LOC123132423 4-hydroxyphenylpyruvate dioxygenase, Triticum aestivum [A0A3B6NLC6]

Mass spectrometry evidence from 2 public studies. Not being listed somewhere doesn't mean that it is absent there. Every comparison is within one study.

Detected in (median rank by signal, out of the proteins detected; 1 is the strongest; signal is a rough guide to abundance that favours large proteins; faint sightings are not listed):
- root  no. 2300 of 6100 (1 study)
- leaf  no. 2300 of 4100 (1 study)

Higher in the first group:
- leaves of hydroponically grown wheat seedlings (cultivar Leningradskaya 6) | drought (20% PEG-6000, 8 days) vs control | 1.3-fold (n=3)